# Kif5b (Kinesin-1 heavy chain) in Mus musculus (entries 1 to 249 of 498)

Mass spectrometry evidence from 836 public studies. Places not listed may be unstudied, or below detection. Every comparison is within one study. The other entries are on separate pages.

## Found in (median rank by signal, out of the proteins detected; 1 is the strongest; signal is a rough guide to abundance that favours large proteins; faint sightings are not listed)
• B16 cells	no. 76 of 5600 (1 study)
• B16-F10 cells	no. 94 of 7400 (1 study)
• forebrain	no. 110 of 7600 (1 study)
• cortical astrocytes	no. 140 of 6500 (1 study)
• lung fibroblasts	no. 150 of 7100 (1 study)
• liver sinusoidal endothelial cells	no. 150 of 6500 (1 study)
• cardiac endothelial cells	no. 94 of 2100 (1 study)
• embryo head	no. 200 of 7400 (1 study)
• spinal cord stem cell cultures	no. 170 of 4900 (1 study)
• spinal cord neural stem cells	no. 180 of 5400 (1 study)
• skin fibroblasts	no. 180 of 5400 (1 study)
• MH22a cells	no. 200 of 6300 (1 study)
• diaphragm	no. 200 of 6100 (1 study)
• LLC cells	no. 200 of 5500 (1 study)
• alveolar type 2 cells	no. 170 of 3700 (1 study)
• blood myeloid cells	no. 210 of 6000 (1 study)
• ML-1 cells	no. 230 of 7000 (1 study)
• lung tumor	no. 220 of 5000 (2 studies, 160 to 280)
• glomeruli	no. 310 of 9700 (1 study)
• cortical neurons (Mus musculus with West Nile virus)	no. 240 of 4800 (1 study)
• lens fiber cells	no. 180 of 2300 (1 study)
• iKras PDAC cells	no. 270 of 5100 (1 study)
• colon epithelium (Mus musculus with Citrobacter rodentium)	no. 300 of 6300 (1 study)
• lymph node T cells	no. 330 of 7000 (1 study)
• mIMCD-3 cells	no. 280 of 5100 (2 studies, 120 to 440)
• glomerular endothelial cells	no. 250 of 4000 (1 study)
• liver endothelial cells	no. 260 of 4100 (1 study)
• TtT/GF cells	no. 190 of 2000 (1 study)
• dorsal root ganglion macrophages	no. 180 of 1900 (1 study)
• muscle satellite cells	no. 220 of 2700 (1 study)
• colonic mucus	no. 170 of 1500 (1 study)
• CLU177 cells	no. 290 of 4100 (1 study)
• pericytes	no. 320 of 5000 (1 study)
• heart infarct border zone	no. 250 of 2900 (1 study)
• dorsal root ganglion	no. 410 of 7900 (3 studies, 100 to 580)
• sublingual gland	no. 290 of 3900 (1 study)
• podocytes	no. 380 of 5500 (2 studies, 300 to 460)
• ventral tegmental area	no. 290 of 3200 (1 study)
• LM3 cells	no. 400 of 5800 (1 study)
• hippocampal slice culture	no. 220 of 1800 (1 study)
• B cells	no. 410 of 6000 (3 studies, 290 to 840)
• MutuDC cells	no. 430 of 6400 (1 study)
• posterior presomitic mesoderm	no. 490 of 7400 (1 study)
• peritoneal exudate cells	no. 400 of 4700 (1 study)
• KPK cells	no. 360 of 3700 (1 study)
• cortical cultures (Mus musculus with Human alphaherpesvirus 1)	no. 380 of 4100 (1 study)
• NSC-34 cells	no. 480 of 6300 (1 study)
• anterior presomitic mesoderm	no. 530 of 7500 (1 study)
• peritoneal mast cells	no. 420 of 4700 (1 study)
• somites	no. 560 of 7500 (1 study)
• submandibular gland	no. 400 of 3900 (1 study)
• olfactory bulb	no. 400 of 3600 (3 studies, 370 to 640)
• kidney glomerulus	no. 620 of 8800 (1 study)
• gastric epithelial cells	no. 450 of 4400 (1 study)
• head	no. 520 of 5800 (1 study)
• Th2 cells	no. 580 of 7200 (2 studies, 380 to 780)
• E0771 cells	no. 530 of 6000 (1 study)
• spermatocytes	no. 580 of 7000 (1 study)
• neural progenitor cells	no. 340 of 2400 (3 studies, 300 to 650)
• C2C12 cells	no. 550 of 6100 (2 studies, 420 to 690)
• pancreatic cancer organoids	no. 510 of 5100 (1 study)
• colon epithelial cells	no. 490 of 4700 (5 studies, 200 to 880)
• cortical cultures	no. 370 of 2700 (2 studies, 290 to 460)
• pancreatic islets	no. 550 of 5700 (6 studies, 380 to 960)
• lens	no. 400 of 3100 (2 studies, 380 to 430)
• bEnd.3 cells	no. 540 of 5300 (2 studies, 310 to 760)
• distal colon	no. 580 of 6000 (1 study)
• back skin	no. 450 of 3600 (1 study)
• preosteoclasts	no. 560 of 5600 (1 study)
• activated CD4+ T cells	no. 520 of 4600 (2 studies, 470 to 560)
• N9 microglia	no. 610 of 6300 (1 study)
• thalamus	no. 560 of 5200 (2 studies, 510 to 610)
• hippocampal neurons	no. 670 of 7300 (2 studies, 650 to 690)
• neocortex	no. 560 of 5100 (1 study)
• Hepa 1-6 cells	no. 690 of 7800 (1 study)
• blood progenitor cells	no. 720 of 8300 (1 study)
• muscle	no. 470 of 3500 (3 studies, 430 to 470)
• cecum	no. 520 of 4200 (1 study)
• tenocytes	no. 640 of 6200 (1 study)
• MPC3 cells	no. 410 of 2500 (1 study)
• intestinal crypts	no. 500 of 3800 (2 studies, 340 to 660)
• inhibitory forebrain neurons	no. 500 of 3800 (1 study)
• heart left ventricle	no. 450 of 2900 (7 studies, 240 to 1300)
• neural stem cells	no. 500 of 3600 (4 studies, 260 to 780)
• abscess interface (Mus musculus with Staphylococcus aureus)	no. 390 of 2200 (1 study)
• proximal colon	no. 650 of 5900 (1 study)
• paw skin	no. 700 of 6900 (2 studies, 680 to 720)
• RAW264.7 cells (Mus musculus with Streptococcus suis)	no. 450 of 2800 (1 study)
• induced regulatory T cells	no. 530 of 3800 (1 study)
• cortical neurons	no. 610 of 4900 (9 studies, middle half 360 to 1000)
• neural retina	no. 700 of 6200 (2 studies, 440 to 950)
• NIH-3T3 cells	no. 620 of 4900 (7 studies, 260 to 830)
• KP-1 cells	no. 540 of 3600 (1 study)
• fibroblasts	no. 720 of 6400 (2 studies, 310 to 1100)
• brain endothelial cells	no. 500 of 3100 (7 studies, 200 to 850)
• kidney medullary cells	no. 580 of 4200 (1 study)
• pluripotent stem cells	no. 760 of 7000 (1 study)
• mesangial cells	no. 530 of 3500 (1 study)
• blood basophils	no. 550 of 3700 (1 study)
• cortical thymic epithelial cells	no. 490 of 2900 (1 study)
• reprogrammed hepatocytes	no. 560 of 3800 (1 study)
• colon (Mus musculus with Citrobacter rodentium)	no. 630 of 4700 (1 study)
• activated splenocytes	no. 660 of 5000 (1 study)
• bone marrow neutrophils	no. 590 of 4000 (3 studies, 520 to 980)
• cardiac outflow tract	no. 730 of 6200 (1 study)
• left atrium	no. 680 of 5300 (2 studies, 540 to 820)
• pulmonary artery smooth muscle cells	no. 440 of 2200 (1 study)
• thoracic aorta	no. 620 of 4400 (2 studies, 440 to 810)
• intestinal organoids	no. 640 of 4600 (3 studies, 590 to 1300)
• testis	no. 680 of 5200 (9 studies, middle half 520 to 910)
• pancreatic epithelial cells	no. 690 of 5400 (1 study)
• alveolar macrophages	no. 600 of 4000 (1 study)
• CGR8 cells	no. 760 of 6000 (1 study)
• lung	no. 690 of 5000 (21 studies, middle half 470 to 910)
• forepaw	no. 580 of 3500 (1 study)
• colon	no. 570 of 3300 (12 studies, middle half 480 to 720)
• right atrium	no. 740 of 5500 (2 studies, 610 to 870)
• glomerulus	no. 640 of 4100 (4 studies, 390 to 990)
• lung neutrophils	no. 630 of 4000 (2 studies)
• retina	no. 610 of 3800 (14 studies, middle half 330 to 810)
• neuroblastoma tumor	no. 910 of 8200 (2 studies, 800 to 1000)
• AML cells	no. 760 of 5600 (1 study)
• rectus femoris muscle	no. 530 of 2700 (1 study)
• EpH4 cells	no. 430 of 1800 (1 study)
• cytotoxic T cells	no. 820 of 6600 (5 studies, 380 to 890)
• cultured hippocampal neurons	no. 680 of 4400 (1 study)
• activated B cells	no. 910 of 7800 (2 studies, 880 to 940)
• middle cerebral artery	no. 340 of 1100 (1 study)
• osteoclasts	no. 620 of 3400 (1 study)
• NCU10K cells	no. 640 of 3600 (1 study)
• spinal cord macrophages	no. 980 of 8400 (1 study)
• muscle stem cells	no. 830 of 5900 (2 studies, 580 to 1100)
• BV-2 cells	no. 840 of 6000 (5 studies, 600 to 1500)
• nucleus pulposus	no. 720 of 4300 (1 study)
• left ventricle	no. 750 of 4700 (6 studies, 380 to 2200)
• Ba/F3 cells	no. 770 of 4900 (3 studies, 660 to 820)
• right ventricle	no. 760 of 4800 (4 studies, 590 to 2400)
• T cells	no. 870 of 6100 (3 studies, 610 to 1200)
• spleen B cells	no. 860 of 5900 (2 studies, 830 to 880)
• ileum	no. 690 of 3800 (2 studies, 670 to 710)
• gastruloids	no. 790 of 5000 (1 study)
• cortico-hippocampal neurons	no. 690 of 3800 (1 study)
• plantaris muscle	no. 190 of 300 (1 study)
• Pfa1 cells	no. 720 of 4100 (1 study)
• naive CD4+ T cells	no. 670 of 3500 (4 studies, 510 to 1000)
• aorta	no. 680 of 3600 (5 studies, 390 to 990)
• intestine	no. 1000 of 7600 (3 studies, 200 to 1000)
• bone marrow inflammatory monocytes	no. 930 of 6700 (1 study)
• embryonic cerebral cortex	no. 900 of 6200 (2 studies)
• naive CD8+ T cells	no. 790 of 4700 (2 studies, 760 to 810)
• lung tumor-derived cells	no. 490 of 1800 (1 study)
• immortalized macrophages	no. 670 of 3400 (2 studies, 650 to 690)
• heart	no. 700 of 3600 (33 studies, middle half 450 to 1000)
• Th17 cells	no. 790 of 4600 (2 studies, 780 to 800)
• primary neurons	no. 1100 of 9200 (1 study)
• kidney cortex	no. 490 of 1800 (1 study)
• spinal cord	no. 670 of 3300 (5 studies, 510 to 1100)
• kidney	no. 840 of 5100 (26 studies, middle half 610 to 1400)
• immortalized bone marrow-derived macrophages	no. 780 of 4400 (5 studies, 680 to 1500)
• sciatic nerve	no. 870 of 5500 (6 studies, 180 to 1200)
• large intestine	no. 1000 of 7300 (1 study)
• spleen	no. 940 of 6300 (12 studies, middle half 370 to 1500)
• mast cells	no. 960 of 6600 (1 study)
• Hoxb8-derived macrophages	no. 850 of 5100 (2 studies, 800 to 900)
• colon enterocytes	no. 460 of 1500 (1 study)
• embryonic fibroblasts	no. 830 of 4800 (26 studies, middle half 420 to 960)
• kidney abscess (Mus musculus with Staphylococcus aureus)	no. 550 of 2100 (1 study)
• bone marrow pro/pre-B cells	no. 770 of 4200 (1 study)
• ovary	no. 1000 of 6900 (2 studies, 640 to 1400)
• hepatoma cells	no. 1100 of 8600 (1 study)
• calvarial osteoblasts	no. 850 of 4800 (1 study)
• pancreas	no. 850 of 4800 (4 studies, 250 to 1300)
• cultured microglia	no. 1000 of 7000 (1 study)
• GT1-7 cells	no. 760 of 3700 (1 study)
• spermatogonia	no. 1100 of 7300 (1 study)
• tail tendon	no. 610 of 2300 (1 study)
• mixed forebrain culture	no. 730 of 3300 (1 study)
• AML12 cells	no. 820 of 4100 (3 studies, 530 to 1100)
• hematopoietic stem cells	no. 900 of 4900 (2 studies, 560 to 1200)
• small cell lung cancer cells	no. 980 of 5700 (1 study)
• primary myoblasts	no. 920 of 5000 (2 studies, 770 to 1100)
• colon absorptive progenitor cells	no. 530 of 1600 (1 study)
• small intestine	no. 1000 of 6000 (2 studies, 840 to 1200)
• bone marrow-derived dendritic cells (Mus musculus with Murine coronavirus)	no. 660 of 2600 (1 study)
• natural killer cells	no. 890 of 4600 (2 studies, 630 to 1100)
• brainstem	no. 930 of 5000 (2 studies, 800 to 1100)
• embryonic stem cells	no. 930 of 5000 (25 studies, middle half 630 to 1100)
• Paneth cells (Mus musculus with Salmonella enterica)	no. 900 of 4600 (1 study)
• Paneth cells	no. 900 of 4600 (1 study)
• bone marrow-derived macrophages	no. 790 of 3600 (13 studies, middle half 540 to 990)
• bone marrow monocytes	no. 850 of 4100 (1 study)
• CD8+ T cells	no. 1100 of 6500 (15 studies, middle half 850 to 1700)
• hypothalamus	no. 1000 of 6000 (7 studies, 500 to 1400)
• prefrontal cortex	no. 1000 of 5600 (4 studies, 400 to 1200)
• peritoneal macrophages	no. 1100 of 6800 (1 study)
• stomach	no. 1200 of 7700 (3 studies, 930 to 1300)
• MEF cells	no. 980 of 5100 (1 study)
• cecal submucosal edema	no. 620 of 2100 (1 study)
• colon crypt stem cells	no. 550 of 1600 (1 study)
• RAW264.7 cells	no. 960 of 4900 (5 studies, 580 to 1200)
• lung adenocarcinoma cells	no. 1000 of 5500 (1 study)
• lung endothelial cells	no. 420 of 900 (1 study)
• RIL-175 cells	no. 600 of 1900 (1 study)
• femur	no. 1100 of 6200 (1 study)
• frontal cortex	no. 1000 of 5400 (2 studies, 810 to 1200)
• intestinal villus	no. 450 of 1000 (1 study)
• granulosa cells	no. 800 of 3200 (1 study)
• striatum	no. 1000 of 5400 (8 studies, middle half 940 to 1100)
• Hoxb8-derived neutrophils	no. 880 of 3900 (1 study)
• lacrimal gland	no. 540 of 1500 (1 study)
• macrophages	no. 1000 of 5500 (2 studies)
• tear fluid	no. 520 of 1300 (2 studies, 470 to 560)
• soleus muscle	no. 930 of 4200 (5 studies, 580 to 1500)
• kidney tubules	no. 1100 of 6100 (2 studies, 1000 to 1200)
• visceral adipose tissue	no. 1200 of 6300 (2 studies)
• ventral mesencephalon	no. 560 of 1500 (1 study)
• T-cell blasts	no. 940 of 4100 (1 study)
• jejunum	no. 990 of 4500 (4 studies, 280 to 1800)
• suprachiasmatic nucleus	no. 570 of 1500 (1 study)
• CD4+ T cells	no. 1200 of 6100 (9 studies, middle half 830 to 1300)
• C2C12 myotubes	no. 910 of 3800 (3 studies, 880 to 940)
• cortical GFP-negative cells	no. 970 of 3900 (2 studies, 960 to 990)
• IMG microglial cells	no. 1400 of 7700 (2 studies, 1200 to 1500)
• astrocytes	no. 1300 of 6800 (2 studies)
• brain	no. 1000 of 4400 (45 studies, middle half 600 to 1500)
• midbrain	no. 1100 of 5100 (1 study)
• thymus	no. 1400 of 7800 (3 studies, 520 to 1400)
• intestinal smooth muscle	no. 490 of 960 (1 study)
• preMegE bone marrow progenitors	no. 1000 of 4200 (1 study)
• γδT17 cells	no. 1200 of 6100 (1 study)
• lineage-negative bone marrow cells	no. 1000 of 4000 (1 study)
• synovial fluid	no. 700 of 2000 (1 study)
• cerebral cortex	no. 1100 of 4500 (15 studies, middle half 580 to 1300)
• nucleus accumbens	no. 940 of 3400 (2 studies, 630 to 1300)
• colon tuft cells	no. 460 of 830 (1 study)
• reticulocytes	no. 720 of 2000 (1 study)
• trachea	no. 580 of 1300 (1 study)
• preCFU-E bone marrow progenitors	no. 1100 of 4400 (1 study)
• colon secretory progenitor cells	no. 550 of 1100 (1 study)
• bone marrow-derived dendritic cells	no. 890 of 2900 (2 studies, 670 to 1100)
• microglia	no. 1200 of 5600 (10 studies, middle half 1000 to 1400)
• subcutaneous adipose tissue	no. 1300 of 6200 (2 studies, 1300 to 1400)
• gonadal white adipocytes	no. 1500 of 7600 (1 study)
• Neuro-2a cells	no. 1400 of 6900 (3 studies, 740 to 1600)
• lymph node fibroblastic reticular cells	no. 880 of 2800 (1 study)
• sperm	no. 1100 of 4600 (2 studies, 1000 to 1200)
• forearm bone	no. 1300 of 6400 (1 study)
• intestinal epithelial cells	no. 1400 of 7300 (1 study)
• caudate putamen	no. 640 of 1500 (1 study)